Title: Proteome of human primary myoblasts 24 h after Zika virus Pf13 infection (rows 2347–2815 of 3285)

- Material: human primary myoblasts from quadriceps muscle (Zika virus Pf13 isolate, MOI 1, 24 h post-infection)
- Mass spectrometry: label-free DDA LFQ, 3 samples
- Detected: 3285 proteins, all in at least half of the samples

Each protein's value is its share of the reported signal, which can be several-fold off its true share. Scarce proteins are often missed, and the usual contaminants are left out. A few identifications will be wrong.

SHC1: 12 ppm; PRPF4: 12 ppm; HK2: 12 ppm; ALG2: 12 ppm; SF3B6: 12 ppm; LARP4B: 12 ppm; SNRNP40: 12 ppm; CLASP2: 12 ppm; ARMC6: 12 ppm; MARCKSL1: 12 ppm; C12orf57: 12 ppm; GNL1: 12 ppm; CHMP7: 12 ppm; CPT1A: 12 ppm; GALK1: 12 ppm; EPS15: 12 ppm; TOR1A: 12 ppm; CCDC93: 12 ppm; WASL: 12 ppm.
DCTN6: 12 ppm; AAMDC: 12 ppm; SGPL1: 12 ppm; NPEPL1: 12 ppm; GGCT: 12 ppm; FILIP1L: 12 ppm; WDR11: 12 ppm; NUBP2: 12 ppm; KLC2: 12 ppm; PLCG1: 12 ppm; PSMG1: 12 ppm; CHMP4A: 12 ppm; XPO7: 12 ppm; LSM3: 12 ppm; NUDT2: 12 ppm; SEC62: 12 ppm; NUP153: 12 ppm; RBM12: 12 ppm; NDUFA10: 12 ppm.
GOLM2: 11 ppm; NAGA: 11 ppm; SLC8A1: 11 ppm; GSK3B: 11 ppm; UBLCP1: 11 ppm; HSPB2: 11 ppm; KCTD12: 11 ppm; PUM1: 11 ppm; GALE: 11 ppm; OVCA2: 11 ppm; TMTC3: 11 ppm; LANCL2: 11 ppm; PDCD4: 11 ppm; HMBS: 11 ppm; AMIGO2: 11 ppm; KIF13A: 11 ppm; BACC1: 11 ppm; NTMT1: 11 ppm; COMMD3: 11 ppm.
NECAP2: 11 ppm; COG5: 11 ppm; PWP1: 11 ppm; CETN2: 11 ppm; PRKCI: 11 ppm; ARIH1: 11 ppm; PLCD1: 11 ppm; PCYT2: 11 ppm; APOL2: 11 ppm; CROCC2: 11 ppm; PIGT: 11 ppm; RPL7L1: 11 ppm; CSTF1: 11 ppm; MPDU1: 11 ppm; ABCF2: 11 ppm; POLDIP2: 11 ppm; GTF2I: 11 ppm; FIP1L1: 11 ppm; OTUD4: 11 ppm.
FNTA: 11 ppm; COBLL1: 11 ppm; EDIL3: 11 ppm; YIF1B: 11 ppm; DCPS: 11 ppm; NDUFB10: 11 ppm; MRI1: 11 ppm; HTATSF1: 11 ppm; NUP88: 11 ppm; UBL5: 11 ppm; PRPF31: 11 ppm; DIS3: 11 ppm; FTSJ3: 11 ppm; FAS: 11 ppm; GOLPH3: 11 ppm; PBDC1: 11 ppm; VCPIP1: 11 ppm; NOMO1: 11 ppm; EIF4EBP1: 11 ppm.
NDUFA4: 11 ppm; DHX30: 11 ppm; PARP4: 11 ppm; ERBIN: 11 ppm; TMED4: 11 ppm; PTGFRN: 11 ppm; PGM5: 11 ppm; DRAP1: 11 ppm; ICAM1: 11 ppm; EHBP1L1: 11 ppm; P3H4: 11 ppm; PPM1A: 11 ppm; PYCR3: 11 ppm; CLPX: 11 ppm; TCERG1: 11 ppm; EOGT: 11 ppm; PTK2: 11 ppm; ECI2: 11 ppm; ANK2: 11 ppm.
FUCA1: 10 ppm; TRMT112: 10 ppm; RNF114: 10 ppm; GIT1: 10 ppm; CCNY: 10 ppm; UCHL5: 10 ppm; NOP10: 10 ppm; SSH1: 10 ppm; TOP2B: 10 ppm; SELENOS: 10 ppm; CYP20A1: 10 ppm; INPP1: 10 ppm; NTPCR: 10 ppm; ANKRD17: 10 ppm; ATP6AP1: 10 ppm; COMMD8: 10 ppm; ACYP1: 10 ppm; MTR: 10 ppm; EFL1: 10 ppm.
OGFOD3: 10 ppm; ABCC1: 10 ppm; STAM2: 10 ppm; SMARCA5: 10 ppm; VAMP2: 10 ppm; TMEM30A/TMEM30B: 10 ppm; POLR2H: 10 ppm; HMGCL: 10 ppm; NCBP2: 10 ppm; DCTN5: 10 ppm; VPS28: 10 ppm; LIMS4/LIMS3: 10 ppm; SMC3: 10 ppm; PRSS23: 10 ppm; RRM1: 10 ppm; UBE2O: 10 ppm; CSTF2: 9.9 ppm; PALM: 9.9 ppm; IFI16: 9.9 ppm.
NUMB: 9.9 ppm; CTIF: 9.9 ppm; MAN2A1: 9.9 ppm; GJA1: 9.9 ppm; COA3: 9.8 ppm; GLTP: 9.8 ppm; DDX19B: 9.8 ppm; DR1: 9.8 ppm; CERS2: 9.8 ppm; NECTIN2: 9.8 ppm; TSC22D1: 9.8 ppm; RBFOX2/RBFOX1/RBFOX3: 9.8 ppm; RNMT: 9.8 ppm; DDX27: 9.7 ppm; EFHD1: 9.7 ppm; MFSD10: 9.7 ppm; SULF1: 9.7 ppm; HNRNPLL: 9.6 ppm; TRIP12: 9.6 ppm.
MAVS: 9.6 ppm; UBTF: 9.6 ppm; MTHFD2: 9.6 ppm; NDUFAF2: 9.6 ppm; IFIT5: 9.5 ppm; LARP4: 9.5 ppm; SLC25A13: 9.5 ppm; SMG9: 9.5 ppm; ASAP1: 9.5 ppm; POLR2A: 9.5 ppm; TMF1: 9.5 ppm; PDE12: 9.5 ppm; MGAT1: 9.5 ppm; BOP1: 9.4 ppm; UCK2: 9.4 ppm; CNN1: 9.4 ppm; RAE1: 9.4 ppm; PPP1R8: 9.4 ppm; GID8: 9.4 ppm.
MYBBP1A: 9.3 ppm; STX5: 9.3 ppm; TRADD: 9.3 ppm; BCAS2: 9.3 ppm; CTBP2: 9.3 ppm; ABHD10: 9.3 ppm; RABGAP1: 9.2 ppm; PDS5B: 9.2 ppm; DCUN1D1: 9.2 ppm; OCRL: 9.2 ppm; OSBPL9: 9.2 ppm; MTA2: 9.2 ppm; NT5C: 9.2 ppm; CAPG: 9.2 ppm; CC2D1A: 9.1 ppm; VAV2: 9.1 ppm; ARL6IP1: 9.1 ppm; POLDIP3: 9 ppm; NAA25: 9 ppm.
TBC1D15: 9 ppm; PIN4: 9 ppm; TIMM10: 9 ppm; AP1S1: 8.9 ppm; RAB34: 8.9 ppm; OS9: 8.9 ppm; SH3PXD2B: 8.9 ppm; FUNDC2: 8.9 ppm; MECP2: 8.9 ppm; KLC4: 8.9 ppm; DLGAP4: 8.9 ppm; SLC30A7: 8.9 ppm; DNAJC1: 8.9 ppm; LCMT1: 8.8 ppm; TRIR: 8.8 ppm; PPP1R21: 8.8 ppm; RIMOC1: 8.8 ppm; AGO2: 8.8 ppm; IVD: 8.8 ppm.
PTGES2: 8.7 ppm; SUPT5H: 8.7 ppm; COG4: 8.7 ppm; CDC34: 8.7 ppm; SCYL1: 8.7 ppm; SGTB: 8.7 ppm; PEX11B: 8.7 ppm; ARFIP2: 8.7 ppm; DMD: 8.7 ppm; DYNLT1: 8.7 ppm; MICOS13: 8.7 ppm; NDUFAB1: 8.7 ppm; PHF5A: 8.7 ppm; IDH3G: 8.7 ppm; LHPP: 8.7 ppm; PAM16: 8.6 ppm; PUDP: 8.6 ppm; SMARCC2: 8.6 ppm; CCNDBP1: 8.5 ppm.
PIGK: 8.5 ppm; LUM: 8.5 ppm; PPP6R1: 8.4 ppm; POGLUT1: 8.4 ppm; MTMR9: 8.4 ppm; NDUFS5: 8.4 ppm; DDX50: 8.3 ppm; COPS7B: 8.3 ppm; NAPG: 8.3 ppm; RTL8C/RTL8B: 8.3 ppm; NOL3: 8.3 ppm; NGFR: 8.3 ppm; GLRX5: 8.3 ppm; MTSS2: 8.3 ppm; BCCIP: 8.2 ppm; ARFGEF1: 8.2 ppm; SCFD2: 8.2 ppm; EIF2B5: 8.2 ppm; VPS35L: 8.2 ppm.
ARMCX2: 8.1 ppm; CCDC43: 8.1 ppm; KIF1B: 8.1 ppm; LARP7: 8.1 ppm; CPD: 8.1 ppm; RPAP3: 8.1 ppm; TMX2: 8.1 ppm; MON2: 8.1 ppm; NAXD: 8.1 ppm; SH3BP4: 8.1 ppm; TRIM21: 8.1 ppm; BABAM1: 8 ppm; MTX1: 8 ppm; BET1L: 8 ppm; ZC3H4: 8 ppm; BCL10: 8 ppm; GTF2F1: 8 ppm; WDR82: 8 ppm; TSFM: 8 ppm.
MYH7: 7.9 ppm; TUBG1/TUBG2: 7.9 ppm; SLC25A4: 7.9 ppm; PACSIN3: 7.9 ppm; PIK3R4: 7.9 ppm; ATG16L1: 7.9 ppm; SLC35B2: 7.9 ppm; MYO1D: 7.8 ppm; PPIH: 7.8 ppm; SGSH: 7.8 ppm; SLC39A14: 7.8 ppm; EIF2B3: 7.7 ppm; RDH14: 7.7 ppm; TRAPPC5: 7.7 ppm; CORO7: 7.7 ppm; TRIP4: 7.7 ppm; ATG7: 7.7 ppm; PRPS2: 7.7 ppm; NXF1: 7.7 ppm.
CLIC3: 7.6 ppm; TIMP2: 7.6 ppm; BCAS3: 7.6 ppm; MAPKAPK2: 7.6 ppm; CDR2L: 7.6 ppm; VPS33B: 7.6 ppm; CSTF3: 7.6 ppm; H6PD: 7.6 ppm; USP15: 7.6 ppm; YES1: 7.5 ppm; CUX1: 7.5 ppm; NIPSNAP1: 7.5 ppm; ETHE1: 7.5 ppm; WDR12: 7.5 ppm; PPP6R3: 7.5 ppm; NOL6: 7.5 ppm; TBC1D9B: 7.5 ppm; LIMCH1: 7.5 ppm; TIMM8B: 7.5 ppm.
ARMC1: 7.4 ppm; COG7: 7.4 ppm; PREPL: 7.4 ppm; CPSF3: 7.4 ppm; KIF3B: 7.4 ppm; STX8: 7.4 ppm; TOR1B: 7.4 ppm; ACYP2: 7.4 ppm; TCEA1: 7.4 ppm; TIMM50: 7.3 ppm; EHBP1: 7.3 ppm; JUP: 7.3 ppm; FEN1: 7.3 ppm; CRELD1: 7.3 ppm; NASP: 7.3 ppm; HSPA13: 7.3 ppm; RRP1: 7.3 ppm; PTBP3: 7.3 ppm; RECK: 7.3 ppm.
DVL3: 7.3 ppm; RRP9: 7.3 ppm; PIP4K2C: 7.3 ppm; CD276: 7.2 ppm; SLC25A20: 7.2 ppm; TPBG: 7.2 ppm; NPC1: 7.2 ppm; CFAP20: 7.2 ppm; ZC3HAV1L: 7.2 ppm; NDUFA6: 7.2 ppm; HTRA2: 7.2 ppm; STRIP1: 7.2 ppm; WASHC3: 7.2 ppm; AKT2: 7.2 ppm; RIPOR1: 7.1 ppm; PTP4A2: 7.1 ppm; TGFBRAP1: 7.1 ppm; OTUD6B: 7.1 ppm; ZC3H7A: 7.1 ppm.
ZNRD2: 7.1 ppm; PELP1: 7.1 ppm; BCAR3: 7.1 ppm; PTGES: 7.1 ppm; TXNIP: 7 ppm; CDC37L1: 7 ppm; RPF2: 7 ppm; NEDD4: 7 ppm; RBMS1: 7 ppm; PITHD1: 7 ppm; GNA13: 7 ppm; MVD: 7 ppm; TAB1: 7 ppm; PSME4: 6.9 ppm; ATP5MK: 6.9 ppm; TUFT1: 6.9 ppm; FHIP2A: 6.9 ppm; GPAA1: 6.9 ppm; CCND1: 6.9 ppm.
ABCB6: 6.9 ppm; GOSR1: 6.9 ppm; CDH13: 6.9 ppm; ADO: 6.9 ppm; EIPR1: 6.9 ppm; DOCK5: 6.8 ppm; HAPLN1: 6.8 ppm; CCS: 6.8 ppm; MTREX: 6.8 ppm; DPY19L1: 6.8 ppm; GOLGA1: 6.8 ppm; SGCB: 6.8 ppm; NCBP1: 6.8 ppm; RNF214: 6.8 ppm; HSD17B11: 6.8 ppm; TRAF6: 6.8 ppm; IKBKB: 6.7 ppm; RBMS2: 6.7 ppm; COL2A1: 6.7 ppm.
NOC3L: 6.7 ppm; MAPRE3: 6.7 ppm; NSA2: 6.7 ppm; TBC1D10B: 6.7 ppm; RABGEF1: 6.7 ppm; ARHGAP18: 6.7 ppm; BAG5: 6.6 ppm; AKT3: 6.6 ppm; ABI2: 6.6 ppm; KRT19: 6.6 ppm; GATD1: 6.6 ppm; TUBGCP2: 6.6 ppm; VKORC1: 6.6 ppm; TBC1D17: 6.6 ppm; GAMT: 6.6 ppm; RNF181: 6.5 ppm; GNPAT: 6.5 ppm; VPS36: 6.5 ppm; NCOA5: 6.5 ppm.
TFAM: 6.5 ppm; ILKAP: 6.5 ppm; CDC42BPA: 6.5 ppm; NUP62: 6.5 ppm; PPIL4: 6.5 ppm; DNASE2: 6.5 ppm; DPH5: 6.5 ppm; TNPO3: 6.5 ppm; CDKN2AIP: 6.5 ppm; ADAM9: 6.4 ppm; RAB2B: 6.4 ppm; ADGRE5: 6.4 ppm; ITCH: 6.4 ppm; DNAJC11: 6.4 ppm; MMGT1: 6.4 ppm; NIPSNAP3A: 6.4 ppm; ASCC2: 6.3 ppm; TBCC: 6.3 ppm; NRG1: 6.3 ppm.
KDSR: 6.3 ppm; ARHGAP35: 6.3 ppm; WBP11: 6.3 ppm; GALM: 6.2 ppm; GGA1: 6.2 ppm; ALKBH5: 6.2 ppm; PEX19: 6.2 ppm; PLEKHA2: 6.2 ppm; SNTB2: 6.2 ppm; PPP1R11: 6.2 ppm; YTHDC1: 6.1 ppm; CISD2: 6.1 ppm; GSK3A: 6.1 ppm; CLIP2: 6.1 ppm; CWC15: 6.1 ppm; CDC73: 6 ppm; GRIPAP1: 6 ppm; UCKL1: 6 ppm; WASH3P/WASH2P/WASHC1: 6 ppm.
SIRT2: 6 ppm; MBNL2: 6 ppm; TP53RK: 6 ppm; TP53I11: 6 ppm; NOP16: 6 ppm; DUSP23: 6 ppm; RAB4A: 6 ppm; CCDC80: 6 ppm; GOLGA5: 5.9 ppm; RBM10: 5.9 ppm; PIEZO1: 5.9 ppm; MYPN: 5.9 ppm; PALMD: 5.9 ppm.